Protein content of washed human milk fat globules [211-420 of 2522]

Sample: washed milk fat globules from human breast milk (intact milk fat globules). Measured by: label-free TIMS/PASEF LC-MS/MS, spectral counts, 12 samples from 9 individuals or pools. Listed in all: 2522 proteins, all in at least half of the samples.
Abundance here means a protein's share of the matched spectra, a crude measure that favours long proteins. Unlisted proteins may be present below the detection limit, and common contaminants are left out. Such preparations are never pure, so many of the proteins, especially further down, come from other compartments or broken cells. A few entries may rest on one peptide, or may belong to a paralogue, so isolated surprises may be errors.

211. RPS15 [0.093%, annotated in: cytoplasm]
212. PGD [0.093%, annotated in: cytoplasm]
213. ACTN1 [0.093%, annotated in: cytoplasm and cytoskeleton]
214. STX3 [0.093%, annotated in: apical cell membrane and nucleus]
215. FGA [0.092%, annotated in: secreted]
216. IGHM [0.092%, annotated in: secreted and cell membrane]
217. STEAP4 [0.092%, annotated in: cell membrane and Golgi]
218. CAP1 [0.092%, annotated in: cell membrane]
219. ACTC1 [0.092%, annotated in: cytoplasm and cytoskeleton]
220. EEF1G [0.092%]
221. A1BG [0.091%, annotated in: secreted]
222. SEC61A1 [0.091%, annotated in: endoplasmic reticulum]
223. STXBP1 [0.091%, annotated in: cytoplasm and cytosol]
224. RPLP2 [0.091%]
225. UBA1 [0.091%, annotated in: cytoplasm and mitochondrion]
226. GNA13 [0.091%, annotated in: cell membrane and melanosome]
227. RPS3 [0.09%, annotated in: cytoplasm and nucleus]
228. MOGS [0.09%, annotated in: endoplasmic reticulum]
229. COPA [0.09%, annotated in: cytoplasm and Golgi]
230. PPA1 [0.09%, annotated in: cytoplasm]
231. TXNDC5 [0.089%, annotated in: endoplasmic reticulum]
232. CCT2 [0.089%, annotated in: cytoplasm]
233. GNAI3 [0.089%, annotated in: cytoplasm and cell membrane]
234. EPRS1 [0.089%, annotated in: cytoplasm and cytosol]
235. ALDH7A1 [0.089%, annotated in: cytoplasm and cytosol]
236. FTH1 [0.088%, annotated in: cytoplasm and lysosome]
237. PRDX1 [0.088%, annotated in: cytoplasm and melanosome]
238. CCT5 [0.087%, annotated in: cytoplasm and cytoskeleton]
239. ACTR1A [0.087%, annotated in: cytoplasm and cytoskeleton]
240. ARL6IP5 [0.086%, annotated in: endoplasmic reticulum and cell membrane]
241. NDRG2 [0.086%, annotated in: cytoplasm and perinuclear region]
242. CD81 [0.085%, annotated in: cell membrane and basolateral cell membrane]
243. CPNE3 [0.085%, annotated in: nucleus and cytoplasm]
244. RPL5 [0.085%, annotated in: cytoplasm and nucleus]
245. NOMO2 [0.084%, annotated in: endoplasmic reticulum]
246. MVP [0.084%, annotated in: cytoplasm and nucleus]
247. RPL8 [0.084%, annotated in: cytoplasm]
248. RAB5B [0.084%, annotated in: cell membrane and early endosome membrane]
249. NME2 [0.083%, annotated in: cytoplasm and cell projection]
250. RPL17 [0.083%, annotated in: cytoplasm]
251. ERO1A [0.083%, annotated in: endoplasmic reticulum and Golgi]
252. PSMD2 [0.083%]
253. RACK1 [0.082%, annotated in: cell membrane and cytoplasm]
254. PFKL [0.082%, annotated in: cytoplasm]
255. GMDS [0.082%]
256. SLC44A2 [0.082%, annotated in: cell membrane and mitochondrion]
257. PABPC1 [0.081%, annotated in: cytoplasm and stress granule]
258. RPL7 [0.081%, annotated in: cytoplasm]
259. APRT [0.081%, annotated in: cytoplasm]
260. PRDX4 [0.081%, annotated in: cytoplasm and endoplasmic reticulum]
261. MSN [0.081%, annotated in: cell membrane and cytoplasm]
262. HSPD1 [0.081%, annotated in: mitochondrion]
263. ARF4 [0.08%, annotated in: Golgi and membrane]
264. ERP29 [0.08%, annotated in: endoplasmic reticulum and melanosome]
265. OSBP [0.08%, annotated in: cytoplasm and cytosol]
266. SLC34A2 [0.079%, annotated in: apical cell membrane]
267. RAB14 [0.079%, annotated in: recycling endosome and early endosome membrane]
268. ALDH9A1 [0.078%, annotated in: cytoplasm and cytosol]
269. DCXR [0.077%, annotated in: membrane]
270. LAP3 [0.077%, annotated in: cytoplasm]
271. PSMD7 [0.077%]
272. SERPINH1 [0.077%, annotated in: endoplasmic reticulum]
273. ANPEP [0.076%, annotated in: cell membrane]
274. EIF3A [0.076%, annotated in: cytoplasm]
275. MDH1 [0.076%, annotated in: cytoplasm and cytosol]
276. TUBB [0.076%, annotated in: cytoplasm and cytoskeleton]
277. RAB25 [0.075%, annotated in: cell membrane and cytoplasmic vesicle]
278. CCT3 [0.075%, annotated in: cytoplasm]
279. CAPN1 [0.075%, annotated in: cytoplasm and cell membrane]
280. ERP44 [0.075%, annotated in: endoplasmic reticulum]
281. SLC5A1 [0.075%, annotated in: apical cell membrane]
282. GALE [0.074%]
283. SSR4 [0.074%, annotated in: endoplasmic reticulum]
284. HSD17B7 [0.074%, annotated in: endoplasmic reticulum]
285. ABCD3 [0.074%, annotated in: peroxisome]
286. RPL12 [0.074%, annotated in: cytoplasm]
287. DHRS7 [0.074%, annotated in: endoplasmic reticulum]
288. QSOX1 [0.074%, annotated in: Golgi and secreted]
289. PRDX2 [0.073%, annotated in: cytoplasm]
290. FBP1 [0.073%]
291. GNAQ [0.072%, annotated in: cell membrane and Golgi]
292. FLOT1 [0.071%, annotated in: cell membrane and endosome]
293. NUCB2 [0.071%, annotated in: Golgi and membrane]
294. AKR7A2 [0.071%, annotated in: mitochondrion and Golgi]
295. TMED10 [0.071%, annotated in: endoplasmic reticulum and Golgi]
296. RPS17 [0.071%, annotated in: cytoplasm and nucleus]
297. NDRG1 [0.07%, annotated in: cytoplasm and cytosol]
298. PLD1 [0.07%, annotated in: cytoplasm and perinuclear region]
299. RPS4X [0.07%, annotated in: cytoplasm and nucleus]
300. DNAJC3 [0.07%, annotated in: endoplasmic reticulum]
301. CAPZA1 [0.07%, annotated in: cytoplasm and cytoskeleton]
302. P0DOX5 – Immunoglobulin gamma-1 heavy chain [0.07%, annotated in: secreted and cell membrane]
303. LYN [0.069%, annotated in: cell membrane and nucleus]
304. RPL4 [0.069%, annotated in: cytoplasm]
305. SEC22B [0.069%, annotated in: endoplasmic reticulum and Golgi]
306. NAGK [0.069%]
307. EEF1D [0.069%, annotated in: nucleus]
308. COPB2 [0.069%, annotated in: cytoplasm and cytosol]
309. FAM83F [0.069%, annotated in: cell membrane]
310. COMT [0.069%, annotated in: cytoplasm and cell membrane]
311. PSME1 [0.069%]
312. ERAP1 [0.068%, annotated in: endoplasmic reticulum]
313. EIF3C [0.067%, annotated in: cytoplasm]
314. BLVRB [0.067%, annotated in: cytoplasm]
315. ARPC1B [0.067%, annotated in: cytoplasm and cytoskeleton]
316. APOB [0.067%, detected in 9 of 12, annotated in: cytoplasm and secreted]
317. NME1 [0.067%, annotated in: cytoplasm and nucleus]
318. RAB5A [0.067%, annotated in: cell membrane and early endosome membrane]
319. CCT8 [0.067%, annotated in: cytoplasm and cytoskeleton]
320. CCT4 [0.066%, annotated in: cytoplasm and melanosome]
321. EIF3M [0.066%, annotated in: cytoplasm]
322. PSMC4 [0.066%, annotated in: cytoplasm and nucleus]
323. PSMD6 [0.066%]
324. SSR1 [0.066%, detected in 10 of 12, annotated in: endoplasmic reticulum]
325. GFUS [0.065%]
326. ACOX3 [0.065%, annotated in: peroxisome]
327. CCT6A [0.065%, annotated in: cytoplasm]
328. COPB1 [0.065%, detected in 11 of 12, annotated in: cytoplasm and Golgi]
329. ACAA1 [0.064%, annotated in: peroxisome]
330. RBP1 [0.064%, annotated in: cytoplasm and lipid droplet]
331. RNPEP [0.064%, annotated in: secreted]
332. EPPK1 [0.064%, annotated in: cytoplasm and cytoskeleton]
333. AKR1C3 [0.064%, annotated in: cytoplasm]
334. RPS27A [0.064%, annotated in: cytoplasm and nucleus]
335. QARS1 [0.064%, annotated in: cytoplasm and cytosol]
336. CAPZB [0.064%, annotated in: cytoplasm and cytoskeleton]
337. PSMB8 [0.063%, annotated in: cytoplasm and nucleus]
338. DAB2 [0.063%, annotated in: cytoplasm and cytoplasmic vesicle]
339. CAPNS1 [0.062%, annotated in: cytoplasm and cell membrane]
340. PPP1R7 [0.062%, annotated in: nucleus]
341. ALG5 [0.062%, annotated in: endoplasmic reticulum]
342. HLA-DRB1 [0.062%, detected in 10 of 12, annotated in: cell membrane and endoplasmic reticulum]
343. GMPPA [0.062%, annotated in: cytoplasm]
344. VARS1 [0.062%]
345. RPS24 [0.062%, annotated in: cytoplasm and nucleus]
346. SHMT1 [0.062%, annotated in: cytoplasm]
347. LRRC59 [0.061%, annotated in: microsome membrane and endoplasmic reticulum]
348. ALDH1A3 [0.061%, annotated in: cytoplasm]
349. RPL9 [0.061%, annotated in: cytoplasm]
350. ACTR2 [0.061%, annotated in: cytoplasm and cytoskeleton]
351. NANS [0.061%]
352. PITPNB [0.061%, annotated in: Golgi and endoplasmic reticulum]
353. PDCD6IP [0.061%, annotated in: cytoplasm and cytosol]
354. RPS2 [0.06%, annotated in: cytoplasm and nucleus]
355. RPL10A [0.06%, annotated in: cytoplasm]
356. AK1 [0.06%, annotated in: cytoplasm]
357. ATP5F1A [0.06%, annotated in: mitochondrion and cell membrane]
358. ABHD14B [0.059%, annotated in: cytoplasm and nucleus]
359. YWHAB [0.059%, annotated in: cytoplasm and melanosome]
360. MYO6 [0.059%, annotated in: Golgi and nucleus]
361. SEC63 [0.059%, annotated in: endoplasmic reticulum]
362. PGRMC1 [0.059%, annotated in: microsome membrane and smooth endoplasmic reticulum membrane]
363. SERPINC1 [0.059%, annotated in: secreted and extracellular space]
364. FAM114A1 [0.058%, annotated in: cytoplasm]
365. GNAI2 [0.058%, annotated in: cytoplasm and cytoskeleton]
366. DCTN2 [0.058%, annotated in: cytoplasm and cytoskeleton]
367. HSD3B7 [0.058%, annotated in: endoplasmic reticulum]
368. GSTK1 [0.058%, annotated in: peroxisome]
369. PCBP1 [0.058%, annotated in: nucleus and cytoplasm]
370. SLC6A14 [0.058%, annotated in: membrane and apical cell membrane]
371. GPI [0.058%, annotated in: cytoplasm and secreted]
372. NIBAN2 [0.058%, annotated in: cytoplasm and cytosol]
373. PSAP [0.058%, annotated in: lysosome and secreted]
374. RPL6 [0.058%, annotated in: cytoplasm and cytosol]
375. ATP2A2 [0.058%, annotated in: endoplasmic reticulum and sarcoplasmic reticulum membrane]
376. MYADM [0.058%, annotated in: membrane]
377. PTGR1 [0.058%, annotated in: cytoplasm]
378. PSMD3 [0.057%]
379. SYNCRIP [0.057%, annotated in: cytoplasm and microsome]
380. UFL1 [0.056%, annotated in: endoplasmic reticulum and cytoplasm]
381. PRDX5 [0.056%, annotated in: mitochondrion and cytoplasm]
382. RAB3D [0.056%, annotated in: cell membrane]
383. MGST1 [0.056%, annotated in: endoplasmic reticulum and mitochondrion]
384. FARSA [0.056%, annotated in: cytoplasm]
385. ATP6V1A [0.056%, annotated in: cytoplasm and cytosol]
386. LMAN2 [0.056%, annotated in: endoplasmic reticulum and Golgi]
387. CLIC1 [0.056%, annotated in: nucleus and cytoplasm]
388. PADI2 [0.056%, annotated in: cytoplasm]
389. RAB21 [0.056%, annotated in: endoplasmic reticulum and Golgi]
390. RRAS2 [0.056%, annotated in: cell membrane and Golgi]
391. ACTR3 [0.055%, annotated in: cytoplasm and cytoskeleton]
392. ARCN1 [0.055%, annotated in: cytoplasm and Golgi]
393. CYBRD1 [0.055%, annotated in: cell membrane and apical cell membrane]
394. POR [0.055%, annotated in: endoplasmic reticulum]
395. CCDC47 [0.055%, annotated in: endoplasmic reticulum and rough endoplasmic reticulum membrane]
396. ATP6V1B2 [0.055%, annotated in: apical cell membrane and melanosome]
397. SIRPA [0.055%, annotated in: membrane]
398. PSMC3 [0.054%, annotated in: cytoplasm and nucleus]
399. ARHGDIA [0.054%, annotated in: cytoplasm]
400. EHHADH [0.054%, annotated in: peroxisome]
401. CTSD [0.054%, annotated in: lysosome and melanosome]
402. ELMOD2 [0.054%]
403. MYO1D [0.054%, annotated in: cytoplasm and perikaryon]
404. BSCL2 [0.053%, annotated in: endoplasmic reticulum and lipid droplet]
405. CNPY2 [0.053%, annotated in: endoplasmic reticulum]
406. PSMB1 [0.053%, annotated in: cytoplasm and nucleus]
407. NCLN [0.053%, annotated in: endoplasmic reticulum]
408. COPG1 [0.053%, annotated in: cytoplasm and Golgi]
409. TF [0.053%, detected in 10 of 12, annotated in: secreted]
410. GIPC1 [0.053%, annotated in: cytoplasm and membrane]
411. PSMA2 [0.053%, annotated in: cytoplasm and nucleus]
412. FKBP11 [0.053%, annotated in: membrane]
413. TPM4 [0.053%, annotated in: cytoplasm and cytoskeleton]
414. TWF2 [0.053%, annotated in: cytoplasm and cytoskeleton]
415. CHID1 [0.053%, annotated in: secreted and lysosome]
416. RARS1 [0.053%, annotated in: cytoplasm and cytosol]
417. PSMB3 [0.053%, annotated in: cytoplasm and nucleus]
418. HEBP1 [0.053%, annotated in: cytoplasm]
419. PFN1 [0.053%, annotated in: cytoplasm and cytoskeleton]
420. DCTN1 [0.052%, annotated in: cytoplasm and cytoskeleton]